# Ddr2 receptor protein-tyrosine kinase in Rattus norvegicus

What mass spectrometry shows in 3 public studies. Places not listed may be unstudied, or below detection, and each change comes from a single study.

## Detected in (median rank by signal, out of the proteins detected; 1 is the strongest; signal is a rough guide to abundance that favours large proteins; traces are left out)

- bone marrow mesenchymal stromal cells — #2100 of 7300 (1 study)

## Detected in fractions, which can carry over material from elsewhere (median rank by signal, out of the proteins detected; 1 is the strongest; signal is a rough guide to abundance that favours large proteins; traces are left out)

- L6 myoblasts, membranes — #440 of 6200 (1 study)

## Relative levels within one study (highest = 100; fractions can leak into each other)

- angiotumoroids 100, microvascular fragment spheroids 82, tumor cell spheroids 47

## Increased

- angiotumoroids of primary rat breast tumor cells co-cultured with adipose-derived microvascular fragments in low-attachment culture vs spheroids of primary rat breast tumor cells grown in low-attachment culture; angiotumoroid (tumor cells plus microvascular fragments) vs tumor cell spheroid: 2.1x (n=4)

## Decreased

- membrane-enriched fraction of rat L6 myoblast cell line differentiated into myotubes; 1 day of differentiation vs undifferentiated myoblasts: 1.3x (n=3)
- membrane-enriched fraction of rat L6 myoblast cell line differentiated into myotubes; 3 days of differentiation vs undifferentiated myoblasts: 2.4x (n=3)
- membrane-enriched fraction of rat L6 myoblast cell line differentiated into myotubes; 7-day myotubes vs undifferentiated myoblasts: 2.8x (n=3)